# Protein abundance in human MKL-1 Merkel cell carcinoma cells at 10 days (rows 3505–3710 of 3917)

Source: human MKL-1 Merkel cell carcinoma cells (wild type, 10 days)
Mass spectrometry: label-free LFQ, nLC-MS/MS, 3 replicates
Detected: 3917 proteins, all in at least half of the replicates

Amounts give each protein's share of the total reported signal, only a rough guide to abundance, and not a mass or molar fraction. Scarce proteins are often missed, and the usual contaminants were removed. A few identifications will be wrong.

3505. RNF31 – E3 ubiquitin-protein ligase RNF31 [Q96EP0] | 8.5 ppm
3506. LSR – Lipolysis-stimulated lipoprotein receptor [Q86X29] | 8.5 ppm
3507. TTC5 – Tetratricopeptide repeat protein 5 [Q8N0Z6] | 8.5 ppm
3508. GPKOW – G-patch domain and KOW motifs-containing protein [Q92917] | 8.5 ppm
3509. TSPAN6 – Tetraspanin-6 [O43657] | 8.5 ppm
3510. SNAP29 – Synaptosomal-associated protein 29 [O95721] | 8.5 ppm
3511. LDB1 – LIM domain-binding protein 1 [Q86U70] | 8.4 ppm
3512. PRAF2 – PRA1 family protein 2 [O60831] | 8.4 ppm
3513. MED18 – Mediator of RNA polymerase II transcription subunit 18 [Q9BUE0] | 8.4 ppm
3514. RIOK1 – Serine/threonine-protein kinase RIO1 [Q9BRS2] | 8.4 ppm
3515. TMEM222 – Transmembrane protein 222 [Q9H0R3] | 8.4 ppm
3516. CCDC25 – Coiled-coil domain-containing protein 25 [Q86WR0] | 8.4 ppm
3517. CEP131 – Centrosomal protein of 131 kDa [Q9UPN4] | 8.4 ppm
3518. HDGFL3 – Hepatoma-derived growth factor-related protein 3 [Q9Y3E1] | 8.4 ppm
3519. CAAP1 – Caspase activity and apoptosis inhibitor 1 [Q9H8G2] | 8.4 ppm
3520. MOSPD2 – Motile sperm domain-containing protein 2 [Q8NHP6] | 8.4 ppm
3521. PPIL2 – RING-type E3 ubiquitin-protein ligase PPIL2 [Q13356] | 8.4 ppm
3522. MICOS13 – MICOS complex subunit MIC13 [Q5XKP0] | 8.4 ppm
3523. ELP6 – Elongator complex protein 6 [Q0PNE2] | 8.3 ppm
3524. BASP1 – Brain acid soluble protein 1 [P80723] | 8.3 ppm
3525. MED25 – Mediator of RNA polymerase II transcription subunit 25 [Q71SY5] | 8.3 ppm
3526. NAA30 – N-alpha-acetyltransferase 30 [Q147X3] | 8.3 ppm
3527. MAPKAPK5 – MAP kinase-activated protein kinase 5 [Q8IW41] | 8.3 ppm
3528. GLS – Glutaminase kidney isoform, mitochondrial [O94925] | 8.3 ppm
3529. MCEE – Methylmalonyl-CoA epimerase, mitochondrial [Q96PE7] | 8.3 ppm
3530. RDH13 – Retinol dehydrogenase 13 [Q8NBN7] | 8.3 ppm
3531. TMEM165 – Putative divalent cation/proton antiporter TMEM165 [Q9HC07] | 8.2 ppm
3532. TMOD2 – Tropomodulin-2 [Q9NZR1] | 8.2 ppm
3533. CBR4 – 3-oxoacyl-[acyl-carrier-protein] reductase [Q8N4T8] | 8.2 ppm
3534. SGTB – Small glutamine-rich tetratricopeptide repeat-containing protein beta [Q96EQ0] | 8.2 ppm
3535. ERGIC2 – Endoplasmic reticulum-Golgi intermediate compartment protein 2 [Q96RQ1] | 8.2 ppm
3536. MAP4K4/MINK1 – Mitogen-activated protein kinase kinase kinase kinase 4 [O95819] | 8.2 ppm
3537. AGTPBP1 – Cytosolic carboxypeptidase 1 [Q9UPW5] | 8.2 ppm
3538. METTL1 – tRNA (guanine-N(7)-)-methyltransferase [Q9UBP6] | 8.2 ppm
3539. MAEA – E3 ubiquitin-protein transferase MAEA [Q7L5Y9] | 8.2 ppm
3540. MRPL22 – Large ribosomal subunit protein uL22m [Q9NWU5] | 8.2 ppm
3541. NSL1 – Kinetochore-associated protein NSL1 homolog [Q96IY1] | 8.1 ppm
3542. UPF3B – Regulator of nonsense transcripts 3B [Q9BZI7] | 8.1 ppm
3543. IPO13 – Importin-13 [O94829] | 8.1 ppm
3544. GALNT3 – Polypeptide N-acetylgalactosaminyltransferase 3 [Q14435] | 8.1 ppm
3545. SLC30A7 – Zinc transporter 7 [Q8NEW0] | 8.1 ppm
3546. NAA35 – N-alpha-acetyltransferase 35, NatC auxiliary subunit [Q5VZE5] | 8.1 ppm
3547. RBM7 – RNA-binding protein 7 [Q9Y580] | 8.1 ppm
3548. PAK1IP1 – p21-activated protein kinase-interacting protein 1 [Q9NWT1] | 8.1 ppm
3549. EZH2 – Histone-lysine N-methyltransferase EZH2 [Q15910] | 8.1 ppm
3550. RANBP6 – Ran-binding protein 6 [O60518] | 8.1 ppm
3551. TFAP2B – Transcription factor AP-2-beta [Q92481] | 8 ppm
3552. CDC42BPB – Serine/threonine-protein kinase MRCK beta [Q9Y5S2] | 8 ppm
3553. CAMK4 – Calcium/calmodulin-dependent protein kinase type IV [Q16566] | 8 ppm
3554. ANK1 – Ankyrin-1 [P16157] | 8 ppm
3555. RER1 – Protein RER1 [O15258] | 8 ppm
3556. HSD17B8 – (3R)-3-hydroxyacyl-CoA dehydrogenase [Q92506] | 8 ppm
3557. APP – Amyloid-beta precursor protein [P05067] | 8 ppm
3558. PDP1 – [Pyruvate dehydrogenase [acetyl-transferring]]-phosphatase 1, mitochondrial [Q9P0J1] | 8 ppm
3559. TSPYL5 – Testis-specific Y-encoded-like protein 5 [Q86VY4] | 7.9 ppm
3560. DUS2 – tRNA-dihydrouridine(20) synthase [NAD(P)+]-like [Q9NX74] | 7.9 ppm
3561. ZNF346 – Zinc finger protein 346 [Q9UL40] | 7.9 ppm
3562. SDF4 – 45 kDa calcium-binding protein [Q9BRK5] | 7.9 ppm
3563. ZFP91 – E3 ubiquitin-protein ligase ZFP91 [Q96JP5] | 7.9 ppm
3564. EMC10 – ER membrane protein complex subunit 10 [Q5UCC4] | 7.8 ppm
3565. COQ3 – Ubiquinone biosynthesis O-methyltransferase, mitochondrial [Q9NZJ6] | 7.8 ppm
3566. AVL9 – Late secretory pathway protein AVL9 homolog [Q8NBF6] | 7.8 ppm
3567. FYTTD1 – UAP56-interacting factor [Q96QD9] | 7.8 ppm
3568. WDR75 – WD repeat-containing protein 75 [Q8IWA0] | 7.8 ppm
3569. UTP25 – U3 small nucleolar RNA-associated protein 25 homolog [Q68CQ4] | 7.8 ppm
3570. ERCC3 – General transcription and DNA repair factor IIH helicase/translocase subunit XPB [P19447] | 7.7 ppm
3571. NR2C2AP – Nuclear receptor 2C2-associated protein [Q86WQ0] | 7.7 ppm
3572. NAA20 – N-alpha-acetyltransferase 20 [P61599] | 7.7 ppm
3573. GDPGP1 – GDP-D-glucose phosphorylase 1 [Q6ZNW5] | 7.7 ppm
3574. ALAD – Delta-aminolevulinic acid dehydratase [P13716] | 7.7 ppm
3575. CBX1 – Chromobox protein homolog 1 [P83916] | 7.7 ppm
3576. MTIF2 – Translation initiation factor IF-2, mitochondrial [P46199] | 7.6 ppm
3577. TATDN1 – Deoxyribonuclease TATDN1 [Q6P1N9] | 7.6 ppm
3578. YIPF3 – Protein YIPF3 [Q9GZM5] | 7.6 ppm
3579. ADISSP – Adipose-secreted signaling protein [Q9GZN8] | 7.6 ppm
3580. CNN3 – Calponin-3 [Q15417] | 7.6 ppm
3581. SMC5 – Structural maintenance of chromosomes protein 5 [Q8IY18] | 7.6 ppm
3582. SCO1 – Protein SCO1 homolog, mitochondrial [O75880] | 7.6 ppm
3583. NT5C3A – Cytosolic 5'-nucleotidase 3A [Q9H0P0] | 7.6 ppm
3584. MRPS6 – Small ribosomal subunit protein bS6m [P82932] | 7.6 ppm
3585. RRBP1 – Ribosome-binding protein 1 [Q9P2E9] | 7.6 ppm
3586. ABHD6 – Monoacylglycerol lipase ABHD6 [Q9BV23] | 7.6 ppm
3587. CBFA2T2 – Protein CBFA2T2 [O43439] | 7.5 ppm
3588. MEX3A – RNA-binding protein MEX3A [A1L020] | 7.5 ppm
3589. CCNH – Cyclin-H [P51946] | 7.5 ppm
3590. INTS11 – Integrator complex subunit 11 [Q5TA45] | 7.5 ppm
3591. ATP8A2 – Phospholipid-transporting ATPase IB [Q9NTI2] | 7.5 ppm
3592. HACL1 – 2-hydroxyacyl-CoA lyase 1 [Q9UJ83] | 7.5 ppm
3593. STK38L – Serine/threonine-protein kinase 38-like [Q9Y2H1] | 7.5 ppm
3594. CYB5R4 – Cytochrome b5 reductase 4 [Q7L1T6] | 7.5 ppm
3595. SNAP25 – Synaptosomal-associated protein 25 [P60880] | 7.5 ppm
3596. HSBP1 – Heat shock factor-binding protein 1 [O75506] | 7.5 ppm
3597. ARID4B – AT-rich interactive domain-containing protein 4B [Q4LE39] | 7.5 ppm
3598. FNTB – Protein farnesyltransferase subunit beta [P49356] | 7.4 ppm
3599. RMI1 – RecQ-mediated genome instability protein 1 [Q9H9A7] | 7.4 ppm
3600. LRRC8A – Volume-regulated anion channel subunit LRRC8A [Q8IWT6] | 7.4 ppm
3601. PLXNA3 – Plexin-A3 [P51805] | 7.4 ppm
3602. PPT2 – Lysosomal thioesterase PPT2 [Q9UMR5] | 7.4 ppm
3603. AVIL – Advillin [O75366] | 7.4 ppm
3604. ANO8 – Anoctamin-8 [Q9HCE9] | 7.3 ppm
3605. CYP7B1 – Cytochrome P450 7B1 [O75881] | 7.3 ppm
3606. PLEKHA7 – Pleckstrin homology domain-containing family A member 7 [Q6IQ23] | 7.3 ppm
3607. GTF2H4 – General transcription factor IIH subunit 4 [Q92759] | 7.3 ppm
3608. CAMSAP1 – Calmodulin-regulated spectrin-associated protein 1 [Q5T5Y3] | 7.3 ppm
3609. MAN1A2 – Mannosyl-oligosaccharide 1,2-alpha-mannosidase IB [O60476] | 7.3 ppm
3610. NHEJ1 – Non-homologous end-joining factor 1 [Q9H9Q4] | 7.3 ppm
3611. RNF126 – E3 ubiquitin-protein ligase RNF126 [Q9BV68] | 7.3 ppm
3612. MRPL35 – Large ribosomal subunit protein bL35m [Q9NZE8] | 7.3 ppm
3613. STX18 – Syntaxin-18 [Q9P2W9] | 7.3 ppm
3614. KHDC4 – KH homology domain-containing protein 4 [Q7Z7F0] | 7.3 ppm
3615. DDX59 – Probable ATP-dependent RNA helicase DDX59 [Q5T1V6] | 7.2 ppm
3616. UBL7 – Ubiquitin-like protein 7 [Q96S82] | 7.2 ppm
3617. GNPNAT1 – Glucosamine 6-phosphate N-acetyltransferase [Q96EK6] | 7.2 ppm
3618. CTH – Cystathionine gamma-lyase [P32929] | 7.1 ppm
3619. TOR1AIP2 – Torsin-1A-interacting protein 2 [Q8NFQ8] | 7.1 ppm
3620. MLST8 – Target of rapamycin complex subunit LST8 [Q9BVC4] | 7.1 ppm
3621. MPPED2 – Metallophosphoesterase MPPED2 [Q15777] | 7.1 ppm
3622. CANT1 – Soluble calcium-activated nucleotidase 1 [Q8WVQ1] | 7.1 ppm
3623. LYRM2 – LYR motif-containing protein 2 [Q9NU23] | 7.1 ppm
3624. KLHL42 – Kelch-like protein 42 [Q9P2K6] | 7.1 ppm
3625. FNDC3A – Fibronectin type-III domain-containing protein 3A [Q9Y2H6] | 7.1 ppm
3626. PTPMT1 – Phosphatidylglycerophosphatase and protein-tyrosine phosphatase 1 [Q8WUK0] | 7.1 ppm
3627. DHX37 – Probable ATP-dependent RNA helicase DHX37 [Q8IY37] | 7 ppm
3628. XRCC4 – DNA repair protein XRCC4 [Q13426] | 7 ppm
3629. ZNF384 – Zinc finger protein 384 [Q8TF68] | 7 ppm
3630. ARFGEF2 – Brefeldin A-inhibited guanine nucleotide-exchange protein 2 [Q9Y6D5] | 7 ppm
3631. RGS10 – Regulator of G-protein signaling 10 [O43665] | 7 ppm
3632. YTHDF1 – YTH domain-containing family protein 1 [Q9BYJ9] | 7 ppm
3633. CCNY – Cyclin-Y [Q8ND76] | 7 ppm
3634. DHRS4 – Dehydrogenase/reductase SDR family member 4 [Q9BTZ2] | 7 ppm
3635. HID1 – Protein HID1 [Q8IV36] | 6.9 ppm
3636. EPB41L5 – Band 4.1-like protein 5 [Q9HCM4] | 6.9 ppm
3637. EFNA5 – Ephrin-A5 [P52803] | 6.9 ppm
3638. IMP3 – U3 small nucleolar ribonucleoprotein protein IMP3 [Q9NV31] | 6.9 ppm
3639. SCAF1 – Splicing factor, arginine/serine-rich 19 [Q9H7N4] | 6.9 ppm
3640. FUCA1 – Tissue alpha-L-fucosidase [P04066] | 6.9 ppm
3641. ARMCX3 – Armadillo repeat-containing X-linked protein 3 [Q9UH62] | 6.9 ppm
3642. GCLC – Glutamate--cysteine ligase catalytic subunit [P48506] | 6.8 ppm
3643. ACAD8 – Isobutyryl-CoA dehydrogenase, mitochondrial [Q9UKU7] | 6.8 ppm
3644. NOP10 – H/ACA ribonucleoprotein complex subunit 3 [Q9NPE3] | 6.8 ppm
3645. BRD8 – Bromodomain-containing protein 8 [Q9H0E9] | 6.8 ppm
3646. C5orf22 – UPF0489 protein C5orf22 [Q49AR2] | 6.8 ppm
3647. ALG1 – Chitobiosyldiphosphodolichol beta-mannosyltransferase [Q9BT22] | 6.8 ppm
3648. STIM1 – Stromal interaction molecule 1 [Q13586] | 6.8 ppm
3649. OVCA2 – Esterase OVCA2 [Q8WZ82] | 6.8 ppm
3650. MED6 – Mediator of RNA polymerase II transcription subunit 6 [O75586] | 6.7 ppm
3651. TAOK1 – Serine/threonine-protein kinase TAO1 [Q7L7X3] | 6.7 ppm
3652. UAP1 – UDP-N-acetylhexosamine pyrophosphorylase [Q16222] | 6.7 ppm
3653. TARS3 – Threonine--tRNA ligase 2, cytoplasmic [A2RTX5] | 6.7 ppm
3654. PGM5 – Phosphoglucomutase-like protein 5 [Q15124] | 6.7 ppm
3655. CHEK1 – Serine/threonine-protein kinase Chk1 [O14757] | 6.7 ppm
3656. CEP41 – Centrosomal protein of 41 kDa [Q9BYV8] | 6.7 ppm
3657. ORMDL1/ORMDL2 – ORM1-like protein 1 [Q9P0S3] | 6.6 ppm
3658. RANBP10 – Ran-binding protein 10 [Q6VN20] | 6.6 ppm
3659. TRMT1 – tRNA (guanine(26)-N(2))-dimethyltransferase [Q9NXH9] | 6.6 ppm
3660. TMEM209 – Transmembrane protein 209 [Q96SK2] | 6.6 ppm
3661. TAF7 – Transcription initiation factor TFIID subunit 7 [Q15545] | 6.6 ppm
3662. WHR1 – Winged helix repair factor 1 [P49842] | 6.6 ppm
3663. CBX2 – Chromobox protein homolog 2 [Q14781] | 6.5 ppm
3664. TBC1D22B – TBC1 domain family member 22B [Q9NU19] | 6.5 ppm
3665. INTS9 – Integrator complex subunit 9 [Q9NV88] | 6.5 ppm
3666. ARAP1 – Arf-GAP with Rho-GAP domain, ANK repeat and PH domain-containing protein 1 [Q96P48] | 6.5 ppm
3667. FRY – Protein furry homolog [Q5TBA9] | 6.5 ppm
3668. RAB39A – Ras-related protein Rab-39A [Q14964] | 6.5 ppm
3669. KIAA0319L – Dyslexia-associated protein KIAA0319-like protein [Q8IZA0] | 6.5 ppm
3670. PDPK2P/PDPK1 – Putative 3-phosphoinositide-dependent protein kinase 2 [Q6A1A2] | 6.4 ppm
3671. CCDC91 – Coiled-coil domain-containing protein 91 [Q7Z6B0] | 6.4 ppm
3672. LYPLAL1 – Lysophospholipase-like protein 1 [Q5VWZ2] | 6.4 ppm
3673. DNAJC1 – DnaJ homolog subfamily C member 1 [Q96KC8] | 6.4 ppm
3674. DIS3L2 – DIS3-like exonuclease 2 [Q8IYB7] | 6.4 ppm
3675. NACC1 – Nucleus accumbens-associated protein 1 [Q96RE7] | 6.4 ppm
3676. GTF2E1 – General transcription factor IIE subunit 1 [P29083] | 6.4 ppm
3677. DSCC1 – Sister chromatid cohesion protein DCC1 [Q9BVC3] | 6.4 ppm
3678. AATF – Protein AATF [Q9NY61] | 6.4 ppm
3679. PHF14 – PHD finger protein 14 [O94880] | 6.4 ppm
3680. MED15 – Mediator of RNA polymerase II transcription subunit 15 [Q96RN5] | 6.3 ppm
3681. PHYHD1 – Phytanoyl-CoA dioxygenase domain-containing protein 1 [Q5SRE7] | 6.3 ppm
3682. AGPAT3 – 1-acyl-sn-glycerol-3-phosphate acyltransferase gamma [Q9NRZ7] | 6.3 ppm
3683. PFKM – ATP-dependent 6-phosphofructokinase, muscle type [P08237] | 6.3 ppm
3684. MCM3AP – Germinal-center associated nuclear protein [O60318] | 6.3 ppm
3685. RAD51C – DNA repair protein RAD51 homolog 3 [O43502] | 6.3 ppm
3686. PPAN – Suppressor of SWI4 1 homolog [Q9NQ55] | 6.3 ppm
3687. TRPT1 – tRNA 2'-phosphotransferase 1 [Q86TN4] | 6.3 ppm
3688. PLIN2 – Perilipin-2 [Q99541] | 6.3 ppm
3689. SMIM20 – Small integral membrane protein 20 [Q8N5G0] | 6.3 ppm
3690. TPX2 – Targeting protein for Xklp2 [Q9ULW0] | 6.3 ppm
3691. GLTP – Glycolipid transfer protein [Q9NZD2] | 6.3 ppm
3692. SURF1 – Surfeit locus protein 1 [Q15526] | 6.2 ppm
3693. RRP7A – Ribosomal RNA-processing protein 7 homolog A [Q9Y3A4] | 6.2 ppm
3694. SH3BGRL2 – SH3 domain-binding glutamic acid-rich-like protein 2 [Q9UJC5] | 6.2 ppm
3695. GPX1 – Glutathione peroxidase 1 [P07203] | 6.2 ppm
3696. PTPN9 – Tyrosine-protein phosphatase non-receptor type 9 [P43378] | 6.2 ppm
3697. GLCE – D-glucuronyl C5-epimerase [O94923] | 6.2 ppm
3698. PCSK1N – ProSAAS [Q9UHG2] | 6.2 ppm
3699. IFI30 – Gamma-interferon-inducible lysosomal thiol reductase [P13284] | 6.1 ppm
3700. ZNG1A/ZNG1B/ZNG1E/… – Zinc-regulated GTPase metalloprotein activator 1A [Q9BRT8] | 6.1 ppm
3701. CPLX1 – Complexin-1 [O14810] | 6.1 ppm
3702. MRPS25 – Small ribosomal subunit protein mS25 [P82663] | 6.1 ppm
3703. STX16 – Syntaxin-16 [O14662] | 6.1 ppm
3704. ATP8B2 – Phospholipid-transporting ATPase ID [P98198] | 6.1 ppm
3705. SPINT2 – Kunitz-type protease inhibitor 2 [O43291] | 6.1 ppm
3706. TRUB1 – Pseudouridylate synthase TRUB1 [Q8WWH5] | 6.1 ppm
3707. ZNF318 – Zinc finger protein 318 [Q5VUA4] | 6.1 ppm
3708. BCL2L11 – Bcl-2-like protein 11 [O43521] | 6.1 ppm
3709. PTPRS/PTPRD – Receptor-type tyrosine-protein phosphatase S [Q13332] | 6.1 ppm
3710. RSU1 – Ras suppressor protein 1 [Q15404] | 6.1 ppm